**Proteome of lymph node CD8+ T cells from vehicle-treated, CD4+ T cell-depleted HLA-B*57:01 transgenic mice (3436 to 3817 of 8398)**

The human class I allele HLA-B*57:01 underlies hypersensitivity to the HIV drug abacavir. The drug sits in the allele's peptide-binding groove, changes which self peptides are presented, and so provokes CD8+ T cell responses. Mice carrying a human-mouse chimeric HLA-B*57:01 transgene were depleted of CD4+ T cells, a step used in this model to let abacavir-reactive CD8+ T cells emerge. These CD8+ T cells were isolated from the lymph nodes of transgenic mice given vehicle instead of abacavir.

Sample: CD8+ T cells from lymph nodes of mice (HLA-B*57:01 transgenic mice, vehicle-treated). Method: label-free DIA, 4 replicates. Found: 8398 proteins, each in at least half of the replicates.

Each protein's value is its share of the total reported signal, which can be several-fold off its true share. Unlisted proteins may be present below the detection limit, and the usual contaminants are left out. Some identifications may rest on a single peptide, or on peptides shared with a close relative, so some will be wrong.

| gene | amount (ppm) | found in |
| --- | --- | --- |
| Yipf4 | 15 | 4/4 |
| Ddx59 | 15 | 4/4 |
| Mrps28 | 15 | 4/4 |
| Idi1 | 15 | 4/4 |
| Cytip | 15 | 4/4 |
| Ift25 | 15 | 4/4 |
| Ift22 | 15 | 4/4 |
| Arsb | 15 | 4/4 |
| Ubr7 | 15 | 4/4 |
| Map4k2 | 15 | 4/4 |
| Aplf | 15 | 4/4 |
| Abhd10 | 15 | 4/4 |
| Atg5 | 15 | 4/4 |
| Wls | 15 | 4/4 |
| Ei24 | 15 | 4/4 |
| Ubr2 | 15 | 4/4 |
| Wdr81 | 15 | 4/4 |
| Cnot8 | 15 | 4/4 |
| Arhgef3 | 15 | 4/4 |
| Herc2 | 15 | 4/4 |
| Fxr2 | 15 | 4/4 |
| Armc8 | 15 | 4/4 |
| Gpn1 | 15 | 4/4 |
| Birc2 | 15 | 4/4 |
| Ube2c | 15 | 4/4 |
| Yeats2 | 15 | 4/4 |
| Q8R3Y5 | 15 | 4/4 |
| Apip | 15 | 4/4 |
| Lgals3 | 15 | 4/4 |
| Dstyk | 15 | 4/4 |
| Faf1 | 15 | 4/4 |
| Peli1 | 15 | 4/4 |
| Ppp1r12c | 15 | 4/4 |
| Siglec1 | 15 | 4/4 |
| Tex10 | 15 | 4/4 |
| Pld4 | 15 | 4/4 |
| Runx1 | 15 | 4/4 |
| Sephs2 | 15 | 4/4 |
| Tubb2b | 15 | 4/4 |
| Rpusd4 | 15 | 4/4 |
| Yju2 | 15 | 4/4 |
| Them4 | 15 | 4/4 |
| Inpp5f | 15 | 4/4 |
| Cog4 | 15 | 4/4 |
| Hscb | 15 | 4/4 |
| Fnbp4 | 15 | 4/4 |
| Aass | 15 | 3/4 |
| Trio | 15 | 4/4 |
| Wdr24 | 15 | 4/4 |
| Ate1 | 15 | 4/4 |
| Ppp4r2 | 15 | 4/4 |
| Mrps9 | 15 | 4/4 |
| Dph2 | 15 | 4/4 |
| Rnasel | 15 | 4/4 |
| Ifi208 | 15 | 4/4 |
| Eif2ak3 | 15 | 4/4 |
| Pwp1 | 15 | 4/4 |
| Prkca | 15 | 4/4 |
| Capn7 | 15 | 4/4 |
| Ndufaf1 | 15 | 4/4 |
| Pwwp3a | 15 | 4/4 |
| Ep400 | 15 | 4/4 |
| Wdr48 | 15 | 4/4 |
| Kat8 | 15 | 4/4 |
| Supt4h1a/Supt4h1b | 15 | 4/4 |
| Tanc1 | 15 | 4/4 |
| Nvl | 15 | 4/4 |
| Tespa1 | 15 | 4/4 |
| Arl6ip6 | 15 | 4/4 |
| Rnf31 | 15 | 4/4 |
| Rps6ka5 | 15 | 4/4 |
| Msi2 | 15 | 4/4 |
| Utp3 | 15 | 4/4 |
| Syne1 | 15 | 4/4 |
| Erlin2 | 15 | 4/4 |
| Kpna2 | 15 | 4/4 |
| Rbl2 | 15 | 4/4 |
| Vma22 | 15 | 4/4 |
| Coa6 | 15 | 4/4 |
| Fgd3 | 15 | 4/4 |
| Malt1 | 15 | 4/4 |
| Mtor | 15 | 4/4 |
| Gtf2h4 | 15 | 4/4 |
| Polr1f | 15 | 4/4 |
| Fam3c | 15 | 4/4 |
| Shoc2 | 15 | 4/4 |
| Rbm34 | 15 | 4/4 |
| Atf7ip | 15 | 4/4 |
| Flad1 | 15 | 4/4 |
| Gtf3c5 | 15 | 4/4 |
| Aif1 | 15 | 4/4 |
| Parp9 | 15 | 4/4 |
| Pcnt | 15 | 4/4 |
| Mocs2 | 15 | 4/4 |
| Ptcd2 | 15 | 4/4 |
| Jarid2 | 15 | 4/4 |
| Trmt11 | 15 | 4/4 |
| Ube2r2 | 15 | 4/4 |
| Txlna | 15 | 4/4 |
| Bcl2l11 | 15 | 4/4 |
| Dpp7 | 15 | 4/4 |
| Pola2 | 15 | 4/4 |
| Fv4 | 15 | 4/4 |
| Wdr74 | 15 | 4/4 |
| Tbk1 | 15 | 4/4 |
| Gdpgp1 | 15 | 4/4 |
| Ccdc85b | 15 | 3/4 |
| Ctr9 | 15 | 4/4 |
| Senp5 | 15 | 3/4 |
| Cers2 | 15 | 4/4 |
| Cd226 | 15 | 4/4 |
| Dpp8 | 15 | 4/4 |
| Mrpl16 | 15 | 4/4 |
| LRWD1 | 15 | 4/4 |
| Ighv1-62-3/Ighv1-72 | 15 | 4/4 |
| Bccip | 15 | 4/4 |
| Kdsr | 15 | 4/4 |
| Gatd1 | 15 | 4/4 |
| Washc1 | 15 | 4/4 |
| Rap2a | 15 | 4/4 |
| Rsbn1 | 15 | 4/4 |
| Dnajc11 | 15 | 4/4 |
| Cdk9 | 14 | 4/4 |
| Kctd10 | 14 | 4/4 |
| Ing5 | 14 | 4/4 |
| Mppe1 | 14 | 4/4 |
| Mfn2 | 14 | 4/4 |
| Gng12 | 14 | 4/4 |
| Alg11 | 14 | 4/4 |
| Slk | 14 | 4/4 |
| Ercc3 | 14 | 4/4 |
| Odf2 | 14 | 4/4 |
| Rmdn1 | 14 | 4/4 |
| Dars2 | 14 | 4/4 |
| Whr1 | 14 | 4/4 |
| Ascc1 | 14 | 4/4 |
| Rps6ka4 | 14 | 4/4 |
| Jund | 14 | 4/4 |
| Txndc17 | 14 | 4/4 |
| Nsun5 | 14 | 4/4 |
| Noc4l | 14 | 4/4 |
| Upf2 | 14 | 4/4 |
| Pdp1 | 14 | 4/4 |
| Ubqln1 | 14 | 4/4 |
| Fhip2a | 14 | 4/4 |
| Cblb | 14 | 4/4 |
| Nemp2 | 14 | 4/4 |
| Abcg1 | 14 | 4/4 |
| Las1l | 14 | 4/4 |
| Ndufaf7 | 14 | 4/4 |
| Med12 | 14 | 4/4 |
| Kdm3b | 14 | 4/4 |
| Selenbp1 | 14 | 4/4 |
| Zmynd11 | 14 | 4/4 |
| Commd10 | 14 | 4/4 |
| Pgm2l1 | 14 | 4/4 |
| Yipf5 | 14 | 4/4 |
| Ikbke | 14 | 4/4 |
| Hectd1 | 14 | 4/4 |
| Taf12 | 14 | 4/4 |
| Gabpb1 | 14 | 4/4 |
| Q3TQI7 | 14 | 4/4 |
| Cdv3 | 14 | 4/4 |
| Mettl13 | 14 | 4/4 |
| Mphosph8 | 14 | 4/4 |
| Lyn | 14 | 4/4 |
| Plcg2 | 14 | 4/4 |
| Setx | 14 | 4/4 |
| C2cd5 | 14 | 4/4 |
| Ercc1 | 14 | 4/4 |
| Rtp4 | 14 | 4/4 |
| Arfgap1 | 14 | 4/4 |
| Fam169b | 14 | 4/4 |
| Uvssa | 14 | 4/4 |
| Camk2g | 14 | 4/4 |
| Rab5if | 14 | 4/4 |
| Stxbp3 | 14 | 4/4 |
| Galm | 14 | 4/4 |
| Zfpm1 | 14 | 4/4 |
| Ppm1a | 14 | 4/4 |
| Sfswap | 14 | 4/4 |
| Grsf1 | 14 | 4/4 |
| Bloc1s1 | 14 | 4/4 |
| Stmn2 | 14 | 2/4 |
| Traf3ip2 | 14 | 4/4 |
| Vps11 | 14 | 4/4 |
| Bsg | 14 | 4/4 |
| Rnf214 | 14 | 4/4 |
| Kyat1 | 14 | 4/4 |
| Lars2 | 14 | 4/4 |
| Pptc7 | 14 | 4/4 |
| Foxred1 | 14 | 4/4 |
| Zfp292 | 14 | 4/4 |
| Hdhd2 | 14 | 4/4 |
| Sh3bgrl3 | 14 | 4/4 |
| Znf335 | 14 | 4/4 |
| Cryl1 | 14 | 4/4 |
| Timm10b | 14 | 4/4 |
| Pcnp | 14 | 4/4 |
| Atad2 | 14 | 4/4 |
| Rab29 | 14 | 4/4 |
| Nbeal2 | 14 | 4/4 |
| Pigt | 14 | 4/4 |
| Pi4ka | 14 | 4/4 |
| Alg10b | 14 | 4/4 |
| Coil | 14 | 4/4 |
| Slain2 | 14 | 4/4 |
| Nudt8 | 14 | 4/4 |
| Ubap1 | 14 | 4/4 |
| Pik3ip1 | 14 | 4/4 |
| Znf800 | 14 | 4/4 |
| Anapc10 | 14 | 4/4 |
| Tprkb | 14 | 4/4 |
| Dcun1d3 | 14 | 4/4 |
| Snapin | 14 | 4/4 |
| Qki | 14 | 4/4 |
| Rhof | 14 | 4/4 |
| Sfr1 | 14 | 4/4 |
| Sfxn2 | 14 | 4/4 |
| Ythdc2 | 14 | 4/4 |
| Tm9sf1 | 14 | 4/4 |
| Zc3h15 | 14 | 4/4 |
| Ubl7 | 14 | 4/4 |
| Ints9 | 14 | 4/4 |
| Cd27 | 14 | 4/4 |
| Prxl2a | 14 | 4/4 |
| Zdhhc13 | 14 | 4/4 |
| Znf143 | 14 | 4/4 |
| Maz | 14 | 4/4 |
| Raf1 | 14 | 4/4 |
| Mmtag2 | 14 | 4/4 |
| Rock2 | 14 | 4/4 |
| Washc4 | 14 | 4/4 |
| Lpcat4 | 14 | 4/4 |
| Ifit3 | 14 | 4/4 |
| Mrpl53 | 14 | 4/4 |
| Abca2 | 14 | 4/4 |
| Hsf1 | 14 | 4/4 |
| Ino80b | 14 | 4/4 |
| Pip4p2 | 14 | 4/4 |
| Arl14ep | 14 | 4/4 |
| Daxx | 14 | 4/4 |
| Gfod1 | 14 | 4/4 |
| Nkrf | 14 | 4/4 |
| Galnt2 | 14 | 4/4 |
| Vps18 | 14 | 4/4 |
| Sntb2 | 14 | 4/4 |
| Wdr44 | 14 | 4/4 |
| Nudt16 | 14 | 4/4 |
| Cars2 | 14 | 4/4 |
| Larp4 | 14 | 4/4 |
| Banp | 14 | 4/4 |
| Pofut1 | 14 | 4/4 |
| Xpo4 | 14 | 4/4 |
| Mlh1 | 14 | 4/4 |
| Taf6 | 14 | 4/4 |
| Snap29 | 14 | 4/4 |
| Serpinb6 | 14 | 4/4 |
| Agps | 14 | 4/4 |
| Efl1 | 14 | 4/4 |
| Dmd | 14 | 4/4 |
| Sqstm1 | 14 | 4/4 |
| Cd38 | 14 | 4/4 |
| Alg2 | 14 | 4/4 |
| Morc2a | 14 | 4/4 |
| Fiz1 | 14 | 4/4 |
| Gcc1 | 14 | 4/4 |
| Mlf2 | 14 | 4/4 |
| Vamp7 | 14 | 4/4 |
| Larp4b | 14 | 4/4 |
| Spice1 | 14 | 4/4 |
| Gabpb2 | 14 | 4/4 |
| Slmap | 13 | 4/4 |
| Arf6 | 13 | 4/4 |
| Sik3 | 13 | 4/4 |
| Nhlrc2 | 13 | 4/4 |
| Churc1 | 13 | 4/4 |
| Mrps18b | 13 | 4/4 |
| Lemd2 | 13 | 4/4 |
| Cdt1 | 13 | 4/4 |
| Rbpj | 13 | 4/4 |
| Actn3 | 13 | 4/4 |
| Scnm1 | 13 | 4/4 |
| Med14 | 13 | 4/4 |
| Smap1 | 13 | 4/4 |
| Fam234a | 13 | 4/4 |
| Tango2 | 13 | 4/4 |
| Akt1 | 13 | 4/4 |
| Setd3 | 13 | 4/4 |
| Sdr39u1 | 13 | 4/4 |
| Cd44 | 13 | 4/4 |
| Map2k2 | 13 | 4/4 |
| Rce1 | 13 | 4/4 |
| Dnaja4 | 13 | 4/4 |
| Vps41 | 13 | 4/4 |
| Cic | 13 | 4/4 |
| Prorsd1 | 13 | 4/4 |
| Q3U6N9 | 13 | 4/4 |
| Ndrg2 | 13 | 4/4 |
| Helb | 13 | 4/4 |
| Mta1 | 13 | 4/4 |
| Tmsb10 | 13 | 4/4 |
| Fam241a | 13 | 4/4 |
| Fig4 | 13 | 4/4 |
| Patj | 13 | 4/4 |
| Actr1b | 13 | 4/4 |
| Zbtb7a | 13 | 4/4 |
| Ap3s1 | 13 | 4/4 |
| Shfl | 13 | 4/4 |
| Ube4b | 13 | 4/4 |
| Abhd15 | 13 | 4/4 |
| Fam114a2 | 13 | 4/4 |
| Exoc7 | 13 | 4/4 |
| Ugcg | 13 | 4/4 |
| Fpgs | 13 | 4/4 |
| Arhgap26 | 13 | 4/4 |
| Cpm | 13 | 4/4 |
| Ext2 | 13 | 4/4 |
| Kmt5a | 13 | 4/4 |
| Trim30a | 13 | 4/4 |
| Exoc1 | 13 | 4/4 |
| Atp6v0d1 | 13 | 4/4 |
| Ano10 | 13 | 4/4 |
| Tnpo2 | 13 | 4/4 |
| Neu1 | 13 | 4/4 |
| Mad2l1 | 13 | 4/4 |
| Papola | 13 | 4/4 |
| Iigp1 | 13 | 4/4 |
| Mkrn2 | 13 | 4/4 |
| Med27 | 13 | 4/4 |
| Pofut2 | 13 | 4/4 |
| Tmem192 | 13 | 4/4 |
| Mrpl28 | 13 | 4/4 |
| Lsm7 | 13 | 4/4 |
| Pdxp | 13 | 4/4 |
| Smap | 13 | 4/4 |
| Lzic | 13 | 4/4 |
| Ncaph2 | 13 | 4/4 |
| Gramd1a | 13 | 4/4 |
| Mon2 | 13 | 4/4 |
| Rai1 | 13 | 4/4 |
| Emc6 | 13 | 4/4 |
| Tmem167a | 13 | 4/4 |
| Ralbp1 | 13 | 4/4 |
| Zc3h14 | 13 | 4/4 |
| Phf1 | 13 | 4/4 |
| Ints7 | 13 | 4/4 |
| Kdm5a | 13 | 4/4 |
| Lipt2 | 13 | 4/4 |
| Bola1 | 13 | 4/4 |
| Twf1 | 13 | 4/4 |
| Eif2b1 | 13 | 4/4 |
| Cert1 | 13 | 4/4 |
| Get4 | 13 | 4/4 |
| Crip2 | 13 | 4/4 |
| Znf652 | 13 | 4/4 |
| Aga | 13 | 4/4 |
| Mrpl34 | 13 | 4/4 |
| Mrpl50 | 13 | 4/4 |
| Pals2 | 13 | 4/4 |
| Polr3h | 13 | 4/4 |
| Scrib | 13 | 4/4 |
| Inip | 13 | 4/4 |
| Rheb | 13 | 4/4 |
| Dcaf7 | 13 | 4/4 |
| Itga4 | 13 | 4/4 |
| Uprt | 13 | 4/4 |
| Cnot9 | 13 | 4/4 |
| Coq8a | 13 | 4/4 |
| Wiz | 13 | 4/4 |
| Cog3 | 13 | 4/4 |
| Grap | 13 | 4/4 |
| Ubxn6 | 13 | 4/4 |
| Crmp1 | 13 | 4/4 |
| Mfge8 | 13 | 4/4 |
| Phf14 | 13 | 4/4 |
| Prl7c1 | 13 | 4/4 |
| Cul2 | 13 | 4/4 |
| Adat2 | 13 | 4/4 |
| Dhrs7b | 13 | 4/4 |
| Pdrg1 | 13 | 4/4 |
| Phc3 | 13 | 4/4 |